== Deep proteome of the human U87 glioblastoma cell line [1-526 of 7371] ==

U87 is a human glioblastoma-derived cell line widely used in brain tumour research. Whole cells were lysed, digested with trypsin and LysC, and fractionated by high-pH reversed-phase chromatography into eight fractions for label-free LC-MS/MS. It is part of a reference panel of commonly used human cell lines.

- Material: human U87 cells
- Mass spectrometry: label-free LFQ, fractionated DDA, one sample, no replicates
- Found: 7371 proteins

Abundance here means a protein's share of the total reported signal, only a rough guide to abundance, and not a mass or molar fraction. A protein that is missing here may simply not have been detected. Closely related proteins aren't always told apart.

VIM: 2.8%; ACTB: 1.5%; AHNAK: 1.1%; FLNA: 1.1%; FLNC: 0.98%; MYH9: 0.96%; PKM: 0.92%; PLEC: 0.91%; HSP90AB1: 0.84%; EEF1A1/EEF1A1P5: 0.8%.
TUBA1B: 0.77%; ANXA1: 0.71%; LMNA: 0.69%; ENO1: 0.68%; ACTN4: 0.64%; ANXA2/ANXA2P2: 0.63%; HSPA8: 0.63%; TUBB4B: 0.62%; GAPDH: 0.61%; ALDOA: 0.6%.
EEF2: 0.54%; HSPD1: 0.51%; HSPA5: 0.51%; Histone H2B (B4DR52): 0.48%; DYNC1H1: 0.48%; HSP90AA1: 0.45%; AKR1B1: 0.4%; CFL1: 0.38%; HSP90B1: 0.36%; FLNB: 0.35%.
LDHA: 0.35%; PGK1: 0.35%; NAMPT: 0.34%; LGALS1: 0.34%; TPI1: 0.34%; PRDX1: 0.32%; H4C1: 0.31%; ANXA5: 0.3%; NCL: 0.3%; YWHAE: 0.28%.
RPS27A: 0.27%; PPIA: 0.27%; HSPA9: 0.27%; TLN1: 0.27%; HNRNPA2B1: 0.26%; NME2: 0.26%; VCP: 0.25%; VCL: 0.25%; CLTC: 0.25%; FASN: 0.25%.
MTHFD1: 0.24%; LDHB: 0.24%; PRKDC: 0.24%; UCHL1: 0.24%; ACTN1: 0.24%; H2AC18/H2AC20: 0.24%; IQGAP1: 0.24%; P4HB: 0.23%; CALR: 0.23%; HNRNPA1/HNRNPA1L2: 0.22%.
MVP: 0.22%; NPM1: 0.22%; YWHAZ: 0.22%; HNRPK: 0.22%; CSTB: 0.21%; S100A6: 0.2%; H1-2: 0.2%; MAP1B: 0.2%; AHNAK2: 0.19%; EEF1G: 0.19%.
EIF4A1: 0.19%; TKT: 0.19%; ACLY: 0.19%; CALU: 0.19%; STIP1: 0.19%; MSN: 0.18%; TUFM: 0.18%; PFN1: 0.18%; AARS1: 0.18%; AKAP12: 0.18%.
TUBB: 0.18%; RPS3: 0.18%; TMSB4X: 0.18%; RPS4X: 0.18%; SND1: 0.17%; CCT8: 0.17%; DKFZp686J1372: 0.17%; ATP5F1A: 0.17%; PDIA3: 0.17%; GANAB: 0.17%.
MDH2: 0.16%; CCT3: 0.16%; RAN: 0.16%; ATP5F1B: 0.16%; CANX: 0.16%; CSE1L: 0.16%; SLC25A5: 0.16%; PDIA4: 0.16%; CLIC1: 0.15%; RPS3A: 0.15%.
HNRNPM: 0.15%; MAP4: 0.15%; TPM4: 0.15%; DPYSL2: 0.15%; EEF1D: 0.14%; CCT2: 0.14%; SPTAN1: 0.14%; LRPPRC: 0.14%; RPL6: 0.14%; HNRNPU: 0.14%.
AHCY: 0.14%; CCT5: 0.14%; H3C15: 0.14%; TXN: 0.13%; ACTC1/ACTA1: 0.13%; PGAM1: 0.13%; KPNB1: 0.13%; WDR1: 0.13%; HNRNPC: 0.13%; SOD2: 0.13%.
RPL3: 0.13%; XRCC6: 0.13%; TCP1: 0.13%; RPSA: 0.13%; GDI2: 0.13%; PSMD2: 0.12%; CCT6A: 0.12%; CALM3/CALM2/CALM1: 0.12%; CAP1: 0.12%; GSTO1: 0.12%.
HSPB1: 0.12%; SPTBN1: 0.12%; EIF5A/EIF5AL1: 0.12%; RTN4: 0.12%; IMPDH2: 0.12%; YBX1: 0.12%; MYOF: 0.12%; PHB1: 0.11%; CCT4: 0.11%; HK1: 0.11%.
RPN1: 0.11%; CCT7: 0.11%; VDAC1: 0.11%; RPLP2: 0.11%; UBA1: 0.11%; TAGLN2: 0.11%; CTTN: 0.11%; DHX9: 0.11%; PPIB: 0.11%; YARS1: 0.11%.
MYL6: 0.11%; RPL10A: 0.11%; HNRNPR: 0.11%; EPRS1: 0.11%; PRDX6: 0.11%; ILF3: 0.11%; RCN1: 0.11%; PYGB: 0.1%; PFKP: 0.1%; HSPA1A/HSPA1B: 0.1%.
RPL4: 0.1%; HDLBP: 0.1%; COL6A3: 0.1%; HNRNPH1: 0.1%; EIF3A: 0.1%; RPLP0: 0.1%; PARK7: 0.1%; RPS9: 0.1%; XRCC5: 0.1%; S100A11: 0.1%.
RPS18: 0.1%; Calpain-2 catalytic subunit (B2RCM3): 0.099%; KYNU: 0.098%; G6PD: 0.098%; RPS2: 0.098%; EIF4G1: 0.097%; NT5E: 0.097%; RPL5: 0.097%; CYB5R3: 0.097%; ITGB1: 0.097%.
SH3BGRL3: 0.097%; Glucose-6-phosphate isomerase (B4DVJ0): 0.096%; CKAP4: 0.095%; DDX17: 0.095%; PEBP1: 0.095%; NUDC: 0.094%; FSCN1: 0.094%; RPL7A: 0.094%; SYNCRIP: 0.094%; HNRNPD: 0.094%.
KARS1: 0.094%; SERBP1: 0.093%; DDX39B: 0.093%; PABPC1/PABPC3: 0.092%; SET: 0.092%; GARS1: 0.091%; CLIC4: 0.091%; RPL8: 0.091%; ALDH1A3: 0.089%; RPL23A: 0.088%.
CALD1: 0.088%; PRKCSH: 0.088%; GSTP1: 0.088%; SFPQ: 0.088%; RPL7: 0.087%; KIF5B: 0.087%; IARS1: 0.087%; DARS1: 0.086%; ATIC: 0.086%; KTN1: 0.085%.
RACK1: 0.084%; DDX3X: 0.084%; PCBP1: 0.084%; PA2G4: 0.083%; RPS8: 0.082%; ATP1A1: 0.081%; ACTR3: 0.081%; ARHGDIA: 0.081%; PDCD6IP: 0.081%; MYL12B/MYL12A: 0.08%.
RPL26: 0.08%; YWHAQ: 0.08%; H1-5: 0.08%; PGD: 0.08%; HSPE1-MOB4: 0.079%; PSMC2: 0.079%; RPS16: 0.079%; SHMT2: 0.078%; RPS25: 0.078%; TALDO1: 0.078%.
RPL11: 0.077%; RNH1: 0.077%; TRIM28: 0.077%; VDAC2: 0.077%; HSPA4: 0.077%; CTSB: 0.077%; MAP1A: 0.077%; BLVRB: 0.077%; EIF3C/EIF3CL: 0.076%; CAVIN1: 0.076%.
HNRNPL: 0.076%; CD44: 0.076%; CAND1: 0.076%; KHSRP: 0.075%; EIF2S1: 0.075%; LONP1: 0.075%; EIF3B: 0.075%; PPP2R1A: 0.075%; HMGA1: 0.075%; RPL18: 0.075%.
SNRNP200: 0.074%; EIF2S2: 0.074%; GSN: 0.074%; GCN1: 0.074%; GOT2: 0.074%; SERPINH1: 0.073%; RPL12: 0.073%; COPA: 0.073%; ACO2: 0.072%; PLIN3: 0.072%.
RPL13: 0.072%; MATR3: 0.072%; RPL27A: 0.072%; ASPH: 0.072%; RPS20: 0.072%; RPS12: 0.072%; WARS1: 0.071%; PHB2: 0.071%; EHD1: 0.071%; PSMD11: 0.07%.
TPD52L2: 0.07%; ARPC2: 0.07%; SOD1: 0.07%; TUBB3: 0.069%; NIBAN2: 0.069%; DPYSL5: 0.069%; LGALS3: 0.069%; SEC31A: 0.069%; RPL10: 0.069%; PPP1CA: 0.069%.
YWHAB: 0.069%; RPL17: 0.069%; GFPT2: 0.068%; GLUD1: 0.067%; TOP1: 0.067%; PSMD1: 0.067%; MICOS complex subunit MIC60 (B4DKR1): 0.067%; CBR1: 0.067%; PSAT1: 0.066%; MCM3: 0.066%.
RPS5: 0.066%; RRBP1: 0.066%; NONO: 0.065%; MAPRE1: 0.065%; G3BP1: 0.065%; cDNA, FLJ96580, highly similar to Homo sapiens hepatoma-derived growth factor (high-mobility group protein 1-like) (HDGF), mRNA (B2RDE8): 0.065%; RAB11B: 0.065%; RPS19: 0.065%; PARP1: 0.064%; TARS1: 0.064%.
STMN1: 0.064%; CAV1: 0.064%; TMSB10: 0.064%; RARS1: 0.064%; RPS6: 0.064%; GFPT1: 0.064%; PDIA6: 0.064%; EIF2S3/EIF2S3B: 0.063%; PLS3: 0.063%; RPL15: 0.063%.
CS: 0.063%; PSMC4: 0.063%; ARF1: 0.062%; NASP: 0.062%; IPO5: 0.062%; PSMC1: 0.062%; COTL1: 0.062%; EEF1B2: 0.061%; RAB7A: 0.061%; VARS1: 0.061%.
DDX5: 0.061%; MCM6: 0.061%; CAPZB: 0.061%; HSPH1: 0.06%; DDX21: 0.06%; RPS11: 0.06%; RAB1B: 0.06%; RPS17: 0.06%; MACF1: 0.06%; PAICS: 0.06%.
LMNB2: 0.06%; VAT1: 0.06%; PHGDH: 0.06%; ANXA6: 0.059%; SSB: 0.059%; RPS14: 0.058%; UQCRC1: 0.058%; FKBP4: 0.058%; IDH1: 0.058%; UQCRC2: 0.057%.
FARSB: 0.057%; DDX1: 0.057%; DBI: 0.057%; HSPE1: 0.057%; HADHA: 0.056%; PGM1: 0.056%; SLC3A2: 0.055%; RPS15A: 0.055%; MARCKS: 0.055%; PRPF8: 0.055%.
PTBP1: 0.055%; RPL14: 0.055%; LRRC59: 0.055%; HNRNPA3: 0.055%; RPL19: 0.055%; TRAP1: 0.054%; MDH1: 0.054%; FH: 0.053%; CORO1C: 0.053%; USP5: 0.053%.
PSMD3: 0.053%; VPS35: 0.053%; PSMA1: 0.053%; C1QBP: 0.052%; PRDX5: 0.052%; HPCAL1: 0.052%; SF3B3: 0.052%; COPB1: 0.052%; PTGES: 0.052%; AHSA1: 0.052%.
NPEPPS: 0.052%; TPT1: 0.051%; PEDS1-UBE2V1: 0.051%; MARS1: 0.051%; HYOU1: 0.051%; ETFB: 0.051%; SF3B1: 0.051%; LAP3: 0.051%; H2AZ2/H2AZ1: 0.051%; TMEM43: 0.051%.
AP1B1: 0.051%; Translationally-controlled tumor protein (Q9NXW1): 0.05%; PSMA7: 0.05%; DDB1: 0.05%; EIF3L: 0.05%; ESD: 0.05%; RUVBL1: 0.05%; TFRC: 0.05%; BANF1: 0.05%; OGDH: 0.05%.
PPA1: 0.049%; RPS13: 0.049%; PSMA6: 0.049%; HUWE1: 0.049%; ADH5: 0.049%; RHOA: 0.049%; AP2A1: 0.049%; SRSF1: 0.049%; SF3B2: 0.049%; RAD23B: 0.049%.
EIF5B: 0.049%; DHX15: 0.049%; ATP2A2: 0.049%; MYL6B: 0.049%; NAP1L1: 0.049%; PSAP: 0.049%; GSPT1: 0.048%; RPL18A: 0.048%; DUT: 0.048%; SEPT9: 0.048%.
MCM4: 0.048%; EFTUD2: 0.048%; TPR: 0.048%; FBL: 0.048%; CAPZA2: 0.047%; GLRX3: 0.047%; ATL3: 0.047%; PSMC5: 0.047%; COPG1: 0.047%; PSME1: 0.047%.
PSMA5: 0.047%; RPS23: 0.047%; EIF4B: 0.047%; ABCE1: 0.047%; EIF4G2: 0.047%; RPL27: 0.047%; LMNB1: 0.047%; ZYX: 0.047%; USO1: 0.046%; PRDX3: 0.046%.
IPO7: 0.046%; MCM2: 0.046%; Epididymis secretory sperm binding protein (A0A384N6B9): 0.046%; XPO1: 0.046%; COX4I1: 0.046%; KRT1: 0.046%; NAA15: 0.046%; PSMD13: 0.046%; RBMX: 0.046%; YWHAG: 0.046%.
CACYBP: 0.045%; QARS1: 0.045%; ANXA4: 0.045%; EIF3I: 0.045%; GNAI2: 0.045%; RANBP1: 0.045%; BASP1: 0.045%; SEPTIN2: 0.045%; HSPA6/HSPA7: 0.045%; OLA1: 0.045%.
UBA6: 0.045%; CAPG: 0.044%; DLST: 0.044%; UPF1: 0.044%; NIBAN1: 0.044%; HADHB: 0.044%; MCM5: 0.044%; DST: 0.044%; PRDX4: 0.044%; RBBP7: 0.044%.
GBE1: 0.044%; TGM2: 0.044%; CAD: 0.043%; GART: 0.043%; RPL9: 0.043%; HINT1: 0.043%; OTUB1: 0.043%; CTPS1: 0.043%; DCTN1: 0.042%; ACTR2: 0.042%.
ALDH18A1: 0.042%; H2BC3: 0.042%; HNRNPUL2: 0.042%; CRYZ: 0.042%; APEX1: 0.042%; DTYMK: 0.042%; PDLIM5: 0.042%; MIF: 0.042%; SFN: 0.042%; RPS21: 0.042%.
ITGA3: 0.042%; TWF2: 0.042%; ASNS: 0.041%; KLC1: 0.041%; IGF2R: 0.041%; PABPC4: 0.041%; ANP32B: 0.041%; NOP56: 0.041%; LRP1: 0.04%; GMPS: 0.04%.
RPL31: 0.04%; STRAP: 0.04%; AKR1A1: 0.04%; Proteasome subunit beta type (Q53FT8): 0.04%; DYNC1I2: 0.04%; RPL34: 0.04%; HMGB1/HMGB1P1: 0.039%; PRMT1: 0.039%; ANP32A: 0.039%; ATP6V1A: 0.039%.
OAT: 0.039%; HNRNPDL: 0.039%; SSBP1: 0.039%; AK2: 0.039%; LIMA1: 0.039%; CAPNS1: 0.039%; TMED10: 0.039%; MAPK1: 0.039%; TUBB6: 0.039%; RSL1D1: 0.039%.
PITRM1: 0.038%; AP2B1: 0.038%; RAC1: 0.038%; DNM1L: 0.038%; TECR: 0.038%; PSMD6: 0.038%; CORO1B: 0.038%; CTSD: 0.038%; LARS1: 0.038%; SF3A1: 0.038%.
CKAP5: 0.038%; NARS1: 0.038%; THRAP3: 0.038%; NUMA1: 0.038%; RPS7: 0.038%; MCM7: 0.037%.

Vimentin is the most abundant protein, followed by actin, AHNAK and the filamins, including filamin-C, which fits the mesenchymal, highly cytoskeletal character of glioblastoma cells in culture. Annexins A1, A2 and A5, galectin-1 and the focal adhesion proteins talin-1 and vinculin are also prominent.